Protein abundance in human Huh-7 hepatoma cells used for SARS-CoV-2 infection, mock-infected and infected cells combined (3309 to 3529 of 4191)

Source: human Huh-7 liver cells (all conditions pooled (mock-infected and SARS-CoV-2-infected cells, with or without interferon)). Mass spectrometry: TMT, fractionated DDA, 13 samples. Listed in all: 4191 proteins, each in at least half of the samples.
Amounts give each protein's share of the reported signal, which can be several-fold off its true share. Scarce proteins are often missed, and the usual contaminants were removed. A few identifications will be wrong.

rank	gene	name	organism	amount (ppm)
3309	AKT1S1	Proline-rich AKT1 substrate 1	Homo sapiens	19
3310	THOC6	THO complex subunit 6	Homo sapiens	19
3311	AS3MT	Arsenite methyltransferase	Homo sapiens	19
3312	RBM7	RNA-binding protein 7	Homo sapiens	19
3313	PPP2CB	Serine/threonine-protein phosphatase 2A catalytic subunit beta isoform	Homo sapiens	19
3314	CUSTOS	Protein CUSTOS	Homo sapiens	19
3315	DVL2	Segment polarity protein dishevelled homolog DVL-2	Homo sapiens	19
3316	LAMB2	Laminin subunit beta-2	Homo sapiens	19
3317	GTSE1	G2 and S phase-expressed protein 1	Homo sapiens	19
3318	PPP4C	Serine/threonine-protein phosphatase 4 catalytic subunit	Homo sapiens	19
3319	TMEM201	Transmembrane protein 201	Homo sapiens	19
3320	PPP3R1	Calcineurin subunit B type 1	Homo sapiens	19
3321	PRCP	Lysosomal Pro-X carboxypeptidase	Homo sapiens	19
3322	GFER	FAD-linked sulfhydryl oxidase ALR	Homo sapiens	19
3323	PHLDB2	Pleckstrin homology-like domain family B member 2	Homo sapiens	19
3324	SERPINF1	Pigment epithelium-derived factor	Homo sapiens	19
3325	RPTOR	Regulatory-associated protein of mTOR	Homo sapiens	19
3326	CREG1	Protein CREG1	Homo sapiens	19
3327	DNAJC13	DnaJ homolog subfamily C member 13	Homo sapiens	19
3328	DCAF13	DDB1- and CUL4-associated factor 13	Homo sapiens	19
3329	FAM83D	Protein FAM83D	Homo sapiens	18
3330	PNKP	Bifunctional polynucleotide phosphatase/kinase	Homo sapiens	18
3331	KNSTRN	Small kinetochore-associated protein	Homo sapiens	18
3332	COMMD8	COMM domain-containing protein 8	Homo sapiens	18
3333	PRPS1/PRPS1L1	Ribose-phosphate pyrophosphokinase 1	Homo sapiens	18
3334	ACOT8	Acyl-coenzyme A thioesterase 8	Homo sapiens	18
3335	EVL	Ena/VASP-like protein	Homo sapiens	18
3336	GTF2H2C/GTF2H2	General transcription factor IIH subunit 2-like protein	Homo sapiens	18
3337	LRCH4	Leucine-rich repeat and calponin homology domain-containing protein 4	Homo sapiens	18
3338	WRNIP1	ATPase WRNIP1	Homo sapiens	18
3339	PREP	Prolyl endopeptidase	Homo sapiens	18
3340	SQLE	Squalene monooxygenase	Homo sapiens	18
3341	BCL10	B-cell lymphoma/leukemia 10	Homo sapiens	18
3342	ICA1	Islet cell autoantigen 1	Homo sapiens	18
3343	DHRS7	Dehydrogenase/reductase SDR family member 7	Homo sapiens	18
3344	ARFGEF2	Brefeldin A-inhibited guanine nucleotide-exchange protein 2	Homo sapiens	18
3345	LTBR	Tumor necrosis factor receptor superfamily member 3	Homo sapiens	18
3346	ABHD10	Palmitoyl-protein thioesterase ABHD10, mitochondrial	Homo sapiens	18
3347	EED	Polycomb protein EED	Homo sapiens	18
3348	PAK4	Serine/threonine-protein kinase PAK 4	Homo sapiens	18
3349	TPD52L1	Tumor protein D53	Homo sapiens	18
3350	AKR1D1	Aldo-keto reductase family 1 member D1	Homo sapiens	18
3351	ACOT11	Acyl-coenzyme A thioesterase 11	Homo sapiens	18
3352	NAGPA	N-acetylglucosamine-1-phosphodiester alpha-N-acetylglucosaminidase	Homo sapiens	18
3353	TCEAL4/TCEAL2	Transcription elongation factor A protein-like 4	Homo sapiens	18
3354	CASP10	Caspase-10	Homo sapiens	18
3355	RPGR	X-linked retinitis pigmentosa GTPase regulator	Homo sapiens	18
3356	CLASP1	CLIP-associating protein 1	Homo sapiens	18
3357	TFIP11	Tuftelin-interacting protein 11	Homo sapiens	18
3358	ANO6	Anoctamin-6	Homo sapiens	18
3359	NDUFB3	NADH dehydrogenase [ubiquinone] 1 beta subcomplex subunit 3	Homo sapiens	18
3360	EIF4E2	Eukaryotic translation initiation factor 4E type 2	Homo sapiens	18
3361	APOBEC3A/APOBEC3B	DNA dC->dU-editing enzyme APOBEC-3A	Homo sapiens	18
3362	BCR	Breakpoint cluster region protein	Homo sapiens	18
3363	MCUR1	Mitochondrial calcium uniporter regulator 1	Homo sapiens	18
3364	GATC	Glutamyl-tRNA(Gln) amidotransferase subunit C, mitochondrial	Homo sapiens	18
3365	ZNF592	Zinc finger protein 592	Homo sapiens	18
3366	PANK4	4'-phosphopantetheine phosphatase	Homo sapiens	18
3367	PPP4R1	Serine/threonine-protein phosphatase 4 regulatory subunit 1	Homo sapiens	18
3368	GAK	Cyclin-G-associated kinase	Homo sapiens	18
3369	CCNB2	G2/mitotic-specific cyclin-B2	Homo sapiens	18
3370	ALKBH5	RNA demethylase ALKBH5	Homo sapiens	18
3371	TOMM20	Mitochondrial import receptor subunit TOM20 homolog	Homo sapiens	18
3372	C1orf50	Uncharacterized protein C1orf50	Homo sapiens	18
3373	DDX19B	ATP-dependent RNA helicase DDX19B	Homo sapiens	18
3374	TMA16	Translation machinery-associated protein 16	Homo sapiens	18
3375	MYO18A	Unconventional myosin-XVIIIa	Homo sapiens	18
3376	VPS16	Vacuolar protein sorting-associated protein 16 homolog	Homo sapiens	18
3377	CASK	Peripheral plasma membrane protein CASK	Homo sapiens	17
3378	BCL2L13	Bcl-2-like protein 13	Homo sapiens	17
3379	RAPH1	Ras-associated and pleckstrin homology domains-containing protein 1	Homo sapiens	17
3380	SH3BP1	SH3 domain-binding protein 1	Homo sapiens	17
3381	TRRAP	Transformation/transcription domain-associated protein	Homo sapiens	17
3382	AIDA	Axin interactor, dorsalization-associated protein	Homo sapiens	17
3383	TAF10	Transcription initiation factor TFIID subunit 10	Homo sapiens	17
3384	WDR26	WD repeat-containing protein 26	Homo sapiens	17
3385	CHD7	Chromodomain-helicase-DNA-binding protein 7	Homo sapiens	17
3386	PPIE	Peptidyl-prolyl cis-trans isomerase E	Homo sapiens	17
3387	H2AZ2/H2AZ1	Histone H2A.V	Homo sapiens	17
3388	ADPGK	ADP-dependent glucokinase	Homo sapiens	17
3389	DHODH	Dihydroorotate dehydrogenase (quinone), mitochondrial	Homo sapiens	17
3390	HMCES	Abasic site processing protein HMCES	Homo sapiens	17
3391	OTUD3	OTU domain-containing protein 3	Homo sapiens	17
3392	USP24	Ubiquitin carboxyl-terminal hydrolase 24	Homo sapiens	17
3393	UBE4A	Ubiquitin conjugation factor E4 A	Homo sapiens	17
3394	HNF1A/HNF1B	Hepatocyte nuclear factor 1-alpha	Homo sapiens	17
3395	RPP25L	Ribonuclease P protein subunit p25-like protein	Homo sapiens	17
3396	YEATS4	YEATS domain-containing protein 4	Homo sapiens	17
3397	MAPK3	Mitogen-activated protein kinase 3	Homo sapiens	17
3398	PARS2	Probable proline--tRNA ligase, mitochondrial	Homo sapiens	17
3399	DNTTIP1	Deoxynucleotidyltransferase terminal-interacting protein 1	Homo sapiens	17
3400	FKBP14	Peptidyl-prolyl cis-trans isomerase FKBP14	Homo sapiens	17
3401	AIF1L	Allograft inflammatory factor 1-like	Homo sapiens	17
3402	KIF20A	Kinesin-like protein KIF20A	Homo sapiens	17
3403	ASAH1	Acid ceramidase	Homo sapiens	17
3404	IFT25	Intraflagellar transport protein 25 homolog	Homo sapiens	17
3405	MECR	Enoyl-[acyl-carrier-protein] reductase, mitochondrial	Homo sapiens	17
3406	TSSC4	U5 small nuclear ribonucleoprotein TSSC4	Homo sapiens	17
3407	PALS1	Protein PALS1	Homo sapiens	17
3408	TBL3	Transducin beta-like protein 3	Homo sapiens	17
3409	HNF4A/HNF4G	Hepatocyte nuclear factor 4-alpha	Homo sapiens	17
3410	PHF3	PHD finger protein 3	Homo sapiens	17
3411	SELENOF	Selenoprotein F	Homo sapiens	17
3412	BABAM1	BRISC and BRCA1-A complex member 1	Homo sapiens	16
3413	ERLEC1	Endoplasmic reticulum lectin 1	Homo sapiens	16
3414	ZNF320/ZNF578/ZNF229/…	Zinc finger protein 320	Homo sapiens	16
3415	PROX1	Prospero homeobox protein 1	Homo sapiens	16
3416	RC3H1	Roquin-1	Homo sapiens	16
3417	RGPD3	RanBP2-like and GRIP domain-containing protein 3	Homo sapiens	16
3418	NBN	Nibrin	Homo sapiens	16
3419	PROCR	Endothelial protein C receptor	Homo sapiens	16
3420	ELP3	Elongator complex protein 3	Homo sapiens	16
3421	ZNF217	Zinc finger protein 217	Homo sapiens	16
3422	MIA2/CTAGE1	Melanoma inhibitory activity protein 2	Homo sapiens	16
3423	VPS18	Vacuolar protein sorting-associated protein 18 homolog	Homo sapiens	16
3424	METTL13	eEF1A lysine and N-terminal methyltransferase	Homo sapiens	16
3425	NCBP1	Nuclear cap-binding protein subunit 1	Homo sapiens	16
3426	ZBTB7B	Zinc finger and BTB domain-containing protein 7B	Homo sapiens	16
3427	NQO1	NAD(P)H dehydrogenase [quinone] 1	Homo sapiens	16
3428	DCAF7	DDB1- and CUL4-associated factor 7	Homo sapiens	16
3429	MPC2	Mitochondrial pyruvate carrier 2	Homo sapiens	16
3430	BORCS5	BLOC-1-related complex subunit 5	Homo sapiens	16
3431	CYP4X1	Cytochrome P450 4X1	Homo sapiens	16
3432	UPF2	Regulator of nonsense transcripts 2	Homo sapiens	16
3433	KYAT3	Kynurenine--oxoglutarate transaminase 3	Homo sapiens	16
3434	PIPOX	Peroxisomal sarcosine oxidase	Homo sapiens	16
3435	KHDC4	KH homology domain-containing protein 4	Homo sapiens	16
3436	PATJ	InaD-like protein	Homo sapiens	16
3437	CEBPZOS	Protein CEBPZOS	Homo sapiens	16
3438	ATP6V1H	V-type proton ATPase subunit H	Homo sapiens	16
3439	TMEM11	Transmembrane protein 11, mitochondrial	Homo sapiens	16
3440	NUDT9	ADP-ribose pyrophosphatase, mitochondrial	Homo sapiens	16
3441	CNOT1	CCR4-NOT transcription complex subunit 1	Homo sapiens	16
3442	CDC123	Translation initiation factor eIF2 assembly protein	Homo sapiens	16
3443	CDK2	Cyclin-dependent kinase 2	Homo sapiens	16
3444	RIPOR2	Rho family-interacting cell polarization regulator 2	Homo sapiens	16
3445	GASK1B	Golgi-associated kinase 1B	Homo sapiens	16
3446	WTAP	Pre-mRNA-splicing regulator WTAP	Homo sapiens	16
3447	NHLRC2	NHL repeat-containing protein 2	Homo sapiens	16
3448	ABT1	Activator of basal transcription 1	Homo sapiens	16
3449	POLB	DNA polymerase beta	Homo sapiens	16
3450	HEATR5B	HEAT repeat-containing protein 5B	Homo sapiens	16
3451	PRPSAP1	Phosphoribosyl pyrophosphate synthase-associated protein 1	Homo sapiens	16
3452	FCHO2	F-BAR domain only protein 2	Homo sapiens	15
3453	ERRFI1	ERBB receptor feedback inhibitor 1	Homo sapiens	15
3454	UTP23	rRNA-processing protein UTP23 homolog	Homo sapiens	15
3455	BRCA1	Breast cancer type 1 susceptibility protein	Homo sapiens	15
3456	GNG10	Guanine nucleotide-binding protein G(I)/G(S)/G(O) subunit gamma-10	Homo sapiens	15
3457	AQR	RNA helicase aquarius	Homo sapiens	15
3458	CLPTM1	Putative lipid scramblase CLPTM1	Homo sapiens	15
3459	JUND/JUN/JUNB	Transcription factor JunD	Homo sapiens	15
3460	USP47	Ubiquitin carboxyl-terminal hydrolase 47	Homo sapiens	15
3461	CXorf38	Uncharacterized protein CXorf38	Homo sapiens	15
3462	COG4	Conserved oligomeric Golgi complex subunit 4	Homo sapiens	15
3463	EZH2	Histone-lysine N-methyltransferase EZH2	Homo sapiens	15
3464	MED1	Mediator of RNA polymerase II transcription subunit 1	Homo sapiens	15
3465	BUD13	BUD13 homolog	Homo sapiens	15
3466	NAA40	N-alpha-acetyltransferase 40	Homo sapiens	15
3467	ARHGAP35	Rho GTPase-activating protein 35	Homo sapiens	15
3468	EFL1	Elongation factor-like GTPase 1	Homo sapiens	15
3469	PRKCI	Protein kinase C iota type	Homo sapiens	15
3470	C12orf57	Protein C10	Homo sapiens	15
3471	ACTR1B	Beta-centractin	Homo sapiens	15
3472	TTC27	Tetratricopeptide repeat protein 27	Homo sapiens	15
3473	INPP1	Inositol polyphosphate 1-phosphatase	Homo sapiens	15
3474	GINS1	DNA replication complex GINS protein PSF1	Homo sapiens	15
3475	OASL	2'-5'-oligoadenylate synthase-like protein	Homo sapiens	15
3476	SDAD1	Protein SDA1 homolog	Homo sapiens	15
3477	NDUFB7	NADH dehydrogenase [ubiquinone] 1 beta subcomplex subunit 7	Homo sapiens	15
3478	GSTZ1	Maleylacetoacetate isomerase	Homo sapiens	15
3479	8	ORF8 protein	Severe acute respiratory syndrome coronavirus 2	15
3480	STRIP1	Striatin-interacting protein 1	Homo sapiens	15
3481	TRMU	Mitochondrial tRNA-specific 2-thiouridylase 1	Homo sapiens	15
3482	XPNPEP3	Xaa-Pro aminopeptidase 3	Homo sapiens	15
3483	THOC5	THO complex subunit 5	Homo sapiens	15
3484	LYN	Tyrosine-protein kinase Lyn	Homo sapiens	15
3485	MRPS2	Small ribosomal subunit protein uS2m	Homo sapiens	15
3486	STX4	Syntaxin-4	Homo sapiens	15
3487	RIOK3	Serine/threonine-protein kinase RIO3	Homo sapiens	15
3488	WWC1	Protein KIBRA	Homo sapiens	15
3489	P3H4	Endoplasmic reticulum protein SC65	Homo sapiens	15
3490	PRKCA/PRKCB	Protein kinase C alpha type	Homo sapiens	15
3491	CHD1	Chromodomain-helicase-DNA-binding protein 1	Homo sapiens	15
3492	RANBP9	Ran-binding protein 9	Homo sapiens	15
3493	DLGAP4	Disks large-associated protein 4	Homo sapiens	15
3494	PKN1	Serine/threonine-protein kinase N1	Homo sapiens	15
3495	SPATS2	Spermatogenesis-associated serine-rich protein 2	Homo sapiens	15
3496	RBKS	Ribokinase	Homo sapiens	14
3497	EPS8L1	Epidermal growth factor receptor kinase substrate 8-like protein 1	Homo sapiens	14
3498	HYPK	Huntingtin-interacting protein K	Homo sapiens	14
3499	DENND10/DENND10P1	DENN domain-containing protein 10	Homo sapiens	14
3500	RBM6	RNA-binding protein 6	Homo sapiens	14
3501	ZNF740	Zinc finger protein 740	Homo sapiens	14
3502	CFAP20	Cilia- and flagella-associated protein 20	Homo sapiens	14
3503	UHRF2	E3 ubiquitin-protein ligase UHRF2	Homo sapiens	14
3504	APOC3	Apolipoprotein C-III	Homo sapiens	14
3505	NDE1	Nuclear distribution protein nudE homolog 1	Homo sapiens	14
3506	NAA30	N-alpha-acetyltransferase 30	Homo sapiens	14
3507	D2HGDH	D-2-hydroxyglutarate dehydrogenase, mitochondrial	Homo sapiens	14
3508	HAUS8	HAUS augmin-like complex subunit 8	Homo sapiens	14
3509	ABI2	Abl interactor 2	Homo sapiens	14
3510	METTL14	N(6)-adenosine-methyltransferase non-catalytic subunit METTL14	Homo sapiens	14
3511	RIF1	Telomere-associated protein RIF1	Homo sapiens	14
3512	RREB1	Ras-responsive element-binding protein 1	Homo sapiens	14
3513	RABGAP1L/RABGAP1	Rab GTPase-activating protein 1-like, isoform 10	Homo sapiens	14
3514	EPSTI1	Epithelial-stromal interaction protein 1	Homo sapiens	14
3515	IRF2BP1	Interferon regulatory factor 2-binding protein 1	Homo sapiens	14
3516	INPPL1	Phosphatidylinositol 3,4,5-trisphosphate 5-phosphatase 2	Homo sapiens	14
3517	IRF2BPL	Probable E3 ubiquitin-protein ligase IRF2BPL	Homo sapiens	14
3518	ENO3	Beta-enolase	Homo sapiens	14
3519	CDC42BPG	Serine/threonine-protein kinase MRCK gamma	Homo sapiens	14
3520	MARK3/MARK1	MAP/microtubule affinity-regulating kinase 3	Homo sapiens	14
3521	TRMT61B	tRNA (adenine(58)-N(1))-methyltransferase, mitochondrial	Homo sapiens	14
3522	MFN1	Mitofusin-1	Homo sapiens	14
3523	FTSJ1	tRNA (cytidine(32)/guanosine(34)-2'-O)-methyltransferase	Homo sapiens	14
3524	KIAA1671	Uncharacterized protein KIAA1671	Homo sapiens	14
3525	APTX	Aprataxin	Homo sapiens	14
3526	ID1	DNA-binding protein inhibitor ID-1	Homo sapiens	14
3527	PBRM1	Protein polybromo-1	Homo sapiens	14
3528	PRPF38B	Pre-mRNA-splicing factor 38B	Homo sapiens	14
3529	MAEA	E3 ubiquitin-protein transferase MAEA	Homo sapiens	14